EMILIN-3 (Emilin3) in Mus musculus

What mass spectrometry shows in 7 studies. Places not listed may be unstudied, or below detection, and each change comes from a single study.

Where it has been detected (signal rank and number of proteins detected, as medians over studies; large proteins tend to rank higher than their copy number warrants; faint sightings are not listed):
- forepaw	no. 1700 of 3500 (1 study)
- testis	no. 3400 of 8900 (2 studies, 2600 to 4200)
- embryo head	no. 5000 of 7400 (1 study)

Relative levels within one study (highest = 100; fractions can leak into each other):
- sciatic nerve 100, dorsal root ganglion 1

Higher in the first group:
- DSS colitis day 80 vs healthy, in decellularized extracellular matrix of colon from mice: 18-fold (n=5)
- CAG-TFAM overexpression vs control, in skeletal muscle of C57BL/6N mice: 3.1-fold (n=4)